# Proteome of human SK-ES-1 Ewing sarcoma cells after doxycycline-induced EWSR1-FLI1 knockdown

Ewing sarcoma is driven by a fusion of EWSR1 with an ETS transcription factor, most often FLI1. The fusion protein binds GGAA microsatellites and turns them into strong enhancers, and it both activates and represses large gene programmes. SK-ES-1 cells here carry a doxycycline-inducible shRNA against EWSR1-FLI1. Cells grown for 96 h with 1 µg/ml doxycycline, which depletes the fusion, were compared with the same cells grown without it.

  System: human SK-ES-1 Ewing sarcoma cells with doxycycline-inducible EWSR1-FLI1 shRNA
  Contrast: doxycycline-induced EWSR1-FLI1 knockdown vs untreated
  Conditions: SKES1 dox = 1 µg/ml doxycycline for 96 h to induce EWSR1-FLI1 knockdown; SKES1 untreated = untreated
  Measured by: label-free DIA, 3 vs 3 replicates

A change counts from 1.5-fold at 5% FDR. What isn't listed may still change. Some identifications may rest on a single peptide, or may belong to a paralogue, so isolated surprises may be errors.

Of 5272 proteins compared, 136 were higher and 148 lower in “SKES1 dox” than in “SKES1 untreated”.

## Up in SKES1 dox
  CENPH	13x, 3/3 agree
  KCTD12	8.1x, 3/3 agree
  DUOX1	4.5x, 3/3 agree
  ANXA1	4.3x, 3/3 agree
  GBP2	4.1x, 3/3 agree
  COL3A1	3.9x, 3/3 agree
  PCDH7	3.9x, 3/3 agree
  NDEL1	3.8x, 3/3 agree
  CCDC158	3.8x, 3/3 agree
  SCN7A	3.7x, 3/3 agree
  VIM	3.6x, 3/3 agree
  TIPARP	3.5x, 3/3 agree
  CRABP1	3.4x, 3/3 agree
  MAST3	3.1x, 3/3 agree
  ZFYVE1	3x, 3/3 agree
  GMIP	2.7x, 3/3 agree
  MARCKS	2.7x, 3/3 agree
  PDLIM1	2.7x, 3/3 agree
  ASS1	2.6x, 3/3 agree
  FBXW11	2.6x, 3/3 agree
  CDC20	2.5x, 3/3 agree
  SSBP3	2.5x, 3/3 agree
  ALDH1A1	2.5x, 3/3 agree
  FSTL1	2.5x, 3/3 agree
  CRABP2	2.4x, 3/3 agree
  PTPRG	2.4x, 3/3 agree
  HMGA2	2.4x, 3/3 agree
  DES	2.3x, 3/3 agree
  CA2	2.3x, 3/3 agree
  LIPA	2.3x, 3/3 agree
  CASP9	2.2x, 3/3 agree
  PCOLCE	2.2x, 3/3 agree
  ZYX	2.1x, 3/3 agree
  PALM	2.1x, 3/3 agree
  ALDH1L1	2.1x, 3/3 agree
  ARHGAP31	2x, 3/3 agree
  VCL	2x, 3/3 agree
  BTAF1	2x, 3/3 agree
  CPVL	2x, 3/3 agree
  IRF2BPL	2x, 3/3 agree
  EFNB1	2x, 3/3 agree
  NMNAT1	2x, 3/3 agree
  BBS4	2x, 3/3 agree
  STOM	2x, 3/3 agree
  RBMS1	1.9x, 3/3 agree
  DDAH2	1.9x, 3/3 agree
  SMOC2	1.9x, 3/3 agree
  CALD1	1.9x, 3/3 agree
  REPIN1	1.9x, 3/3 agree
  MDK	1.9x, 3/3 agree
  GLB1	1.9x, 3/3 agree
  NCAM1	1.9x, 3/3 agree
  MTERF4	1.9x, 3/3 agree
  ITGAV	1.9x, 3/3 agree
  PRKAR2B	1.9x, 3/3 agree
  CRMP1	1.8x, 3/3 agree
  AGO1	1.8x, 3/3 agree
  CDC42EP4	1.8x, 3/3 agree
  BIN1	1.8x, 3/3 agree
  CASP3	1.8x, 3/3 agree
  BACC1	1.8x, 3/3 agree
  PSAP	1.8x, 3/3 agree
  HEXA	1.8x, 3/3 agree
  PCK2	1.8x, 3/3 agree
  BCL2L1	1.8x, 3/3 agree
  COTL1	1.8x, 3/3 agree
  CPS1	1.8x, 3/3 agree
  SLC38A2	1.8x, 3/3 agree
  GSN	1.8x, 3/3 agree
  TYRP1	1.8x, 3/3 agree
  YES1	1.8x, 3/3 agree
  C1orf52	1.8x, 3/3 agree
  PEG10	1.8x, 3/3 agree
  CNN3	1.8x, 3/3 agree
  AGA	1.8x, 3/3 agree
  FKBP7	1.7x, 3/3 agree
  SLC25A15	1.7x, 3/3 agree
  ATP2B1	1.7x, 3/3 agree
  CCDC136	1.7x, 3/3 agree
  ACP2	1.7x, 3/3 agree
  HIBADH	1.7x, 3/3 agree
  ALDH1L2	1.7x, 3/3 agree
  PTMS	1.7x, 3/3 agree
  HMGCL	1.7x, 3/3 agree
  SORL1	1.7x, 3/3 agree
  CYFIP2	1.7x, 3/3 agree
  FKBP9	1.7x, 3/3 agree
  CRYZ	1.7x, 3/3 agree
  CD276	1.7x, 3/3 agree
  PCCB	1.7x, 3/3 agree
  ALDH6A1	1.6x, 3/3 agree
  PRCP	1.6x, 3/3 agree
  L1CAM	1.6x, 3/3 agree
  DPCD	1.6x, 3/3 agree
  TPP1	1.6x, 3/3 agree
  FGR	1.6x, 3/3 agree
  KRAS	1.6x, 3/3 agree
  ARHGEF11	1.6x, 3/3 agree
  CLEC14A	1.6x, 3/3 agree
  SLC25A13	1.6x, 3/3 agree
  RRAS2	1.6x, 3/3 agree
  TES	1.6x, 3/3 agree
  ELP3	1.6x, 3/3 agree
  COL1A2	1.6x, 3/3 agree
  CNRIP1	1.6x, 3/3 agree
  MTFR1L	1.6x, 3/3 agree
  RTL8C	1.6x, 3/3 agree
  ARRB1	1.6x, 3/3 agree
  IGF2BP3	1.6x, 3/3 agree
  EPHA4	1.6x, 3/3 agree
  WFS1	1.6x, 3/3 agree
  TBCEL	1.6x, 3/3 agree
  PXDN	1.6x, 3/3 agree
  SLC25A24	1.5x, 3/3 agree
  NPC2	1.5x, 3/3 agree
  KCNU1	1.5x, 3/3 agree
  NEK10	1.5x, 3/3 agree
  TMT1B	1.5x, 3/3 agree
  CD59	1.5x, 3/3 agree
  CTSD	1.5x, 3/3 agree
  PLD3	1.5x, 3/3 agree
  FUBP1	1.5x, 3/3 agree
  NIPSNAP1	1.5x, 3/3 agree
  TST	1.5x, 3/3 agree
  PDE3A	1.5x, 3/3 agree
  STAMBPL1	1.5x, 3/3 agree
  OSTF1	1.5x, 3/3 agree
  HGF	1.5x, 3/3 agree
  FAHD1	1.5x, 3/3 agree
  AK4	1.5x, 3/3 agree
  ZNF428	1.5x, 3/3 agree
  ACADSB	1.5x, 3/3 agree
  ZC2HC1A	1.5x, 3/3 agree
  GKAP1	1.5x, 3/3 agree
  RNF130	1.5x, 3/3 agree
  DYNLL2	1.5x, 3/3 agree

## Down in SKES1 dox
  DTL	6.4x, 3/3 agree
  FCGRT	3.5x, 3/3 agree
  NGFR	3.5x, 3/3 agree
  SYNPR	3.5x, 3/3 agree
  TIMM23	3.4x, 3/3 agree
  OIP5	3.4x, 3/3 agree
  OLFML3	3.4x, 3/3 agree
  MAP7D2	3.2x, 3/3 agree
  TRHDE	3.1x, 3/3 agree
  JPH1	3.1x, 3/3 agree
  PHOSPHO1	3x, 3/3 agree
  ALPL	2.8x, 3/3 agree
  RACGAP1	2.7x, 3/3 agree
  CAB39L	2.6x, 3/3 agree
  PCGF6	2.6x, 3/3 agree
  SIRPA	2.6x, 3/3 agree
  UBE2C	2.6x, 3/3 agree
  PCLAF	2.6x, 3/3 agree
  ZNF593	2.5x, 3/3 agree
  DAB1	2.5x, 3/3 agree
  AURKB	2.4x, 3/3 agree
  PLK1	2.4x, 3/3 agree
  PBK	2.3x, 3/3 agree
  SLBP	2.3x, 3/3 agree
  NOTCH1	2.3x, 3/3 agree
  SLC29A1	2.3x, 3/3 agree
  TK1	2.2x, 3/3 agree
  SURF2	2.1x, 3/3 agree
  DGKB	2.1x, 3/3 agree
  SLC43A3	2.1x, 3/3 agree
  ALKBH2	2.1x, 3/3 agree
  KIF2C	2x, 3/3 agree
  PODXL	2x, 3/3 agree
  CHAF1B	2x, 3/3 agree
  UBE2T	2x, 3/3 agree
  TACC3	2x, 3/3 agree
  LRATD2	2x, 3/3 agree
  SPDL1	2x, 3/3 agree
  MAP1B	2x, 3/3 agree
  TFRC	2x, 3/3 agree
  UAP1	2x, 3/3 agree
  SLC5A6	1.9x, 3/3 agree
  GSTM4	1.9x, 3/3 agree
  DLGAP5	1.9x, 3/3 agree
  UBE2S	1.9x, 3/3 agree
  RNF138	1.9x, 3/3 agree
  HAUS7	1.9x, 3/3 agree
  BUB1B	1.9x, 3/3 agree
  SCD	1.9x, 3/3 agree
  PKP1	1.9x, 3/3 agree
  SLC39A14	1.9x, 3/3 agree
  TARBP2	1.9x, 3/3 agree
  CLSPN	1.9x, 3/3 agree
  ARHGEF1	1.9x, 3/3 agree
  CPNE4	1.9x, 3/3 agree
  TCEA3	1.9x, 3/3 agree
  MFAP4	1.9x, 3/3 agree
  CD320	1.8x, 3/3 agree
  CCNB1	1.8x, 3/3 agree
  RRM2	1.8x, 3/3 agree
  FADS2	1.8x, 3/3 agree
  MAPT	1.8x, 3/3 agree
  ITPK1	1.8x, 3/3 agree
  UQCC3	1.8x, 3/3 agree
  SLC1A4	1.8x, 3/3 agree
  VPS26A	1.8x, 3/3 agree
  ZFAND5	1.8x, 3/3 agree
  NTAQ1	1.8x, 3/3 agree
  EGFL7	1.8x, 3/3 agree
  HMGCR	1.8x, 3/3 agree
  CES1	1.8x, 3/3 agree
  GRK5	1.8x, 3/3 agree
  TYSND1	1.7x, 3/3 agree
  USP1	1.7x, 3/3 agree
  LARP4	1.7x, 3/3 agree
  PKP2	1.7x, 3/3 agree
  CASQ1	1.7x, 3/3 agree
  CCDC8	1.7x, 3/3 agree
  PALB2	1.7x, 3/3 agree
  SH3PXD2A	1.7x, 3/3 agree
  CHEK1	1.7x, 3/3 agree
  B2M	1.7x, 3/3 agree
  KIFC1	1.7x, 3/3 agree
  ARHGEF10	1.7x, 3/3 agree
  CLUH	1.7x, 3/3 agree
  ELOVL5	1.7x, 3/3 agree
  CSRP1	1.7x, 3/3 agree
  TRIM25	1.7x, 3/3 agree
  ARF1	1.7x, 3/3 agree
  FTSJ1	1.7x, 3/3 agree
  NSMAF	1.7x, 3/3 agree
  GYG2	1.7x, 3/3 agree
  CKM	1.6x, 3/3 agree
  SLC4A2	1.6x, 3/3 agree
  CYP4F22	1.6x, 3/3 agree
  PALS1	1.6x, 3/3 agree
  PPFIA3	1.6x, 3/3 agree
  MAD2L1	1.6x, 3/3 agree
  FADS1	1.6x, 3/3 agree
  MYO10	1.6x, 3/3 agree
  BBS9	1.6x, 3/3 agree
  SH3GL3	1.6x, 3/3 agree
  SIPA1L1	1.6x, 3/3 agree
  TIMM17A	1.6x, 3/3 agree
  CREBBP	1.6x, 3/3 agree
  NCAPD2	1.6x, 3/3 agree
  HGH1	1.6x, 3/3 agree
  EFHD1	1.6x, 3/3 agree
  TBC1D23	1.6x, 3/3 agree
  NLE1	1.6x, 3/3 agree
  SYAP1	1.6x, 3/3 agree
  C19orf53	1.6x, 3/3 agree
  KATNAL1	1.6x, 3/3 agree
  DUSP9	1.6x, 3/3 agree
  CTU1	1.6x, 3/3 agree
  DHFR	1.6x, 3/3 agree
  IMPDH2	1.6x, 3/3 agree
  SMC4	1.6x, 3/3 agree
  SMG5	1.6x, 3/3 agree
  FERMT1	1.6x, 3/3 agree
  TRIP13	1.6x, 3/3 agree
  TRIM4	1.6x, 3/3 agree
  KPNA2	1.6x, 3/3 agree
  STRN3	1.6x, 3/3 agree
  FAM3C	1.6x, 3/3 agree
  HPS3	1.6x, 3/3 agree
  SUGT1	1.6x, 3/3 agree
  PFKP	1.6x, 3/3 agree
  SH3GL1	1.6x, 3/3 agree
  RAB14	1.6x, 3/3 agree
  EBP	1.5x, 3/3 agree
  SECISBP2	1.5x, 3/3 agree
  GINS4	1.5x, 3/3 agree
  TMA7	1.5x, 3/3 agree
  PHF14	1.5x, 3/3 agree
  PPP2CA	1.5x, 3/3 agree
  KNTC1	1.5x, 3/3 agree
  TIPIN	1.5x, 3/3 agree
  TSPAN13	1.5x, 3/3 agree
  RAB12	1.5x, 3/3 agree
  TRUB2	1.5x, 3/3 agree
  SMC2	1.5x, 3/3 agree
  WBP2	1.5x, 3/3 agree
  TOE1	1.5x, 3/3 agree
  IRS2	1.5x, 3/3 agree
  AKAP1	1.5x, 3/3 agree
  LIG1	1.5x, 3/3 agree
  UCK2	1.5x, 3/3 agree

Proteins that fall include mitotic and DNA-replication proteins such as AURKB, PLK1, UBE2C, TK1 and PCLAF, which fits slower proliferation once the fusion is lost, along with neural-type proteins such as NGFR and SYNPR. Proteins that rise include vimentin, annexin A1, calponin-3, FSTL1 and collagens I and III, a mesenchymal programme that the fusion normally keeps down. The FLI1 signal, which should come mainly from the fusion protein in these cells, drops about threefold with doxycycline, though short of significance. The three replicates per condition are technical replicates, parallel cultures of the one line.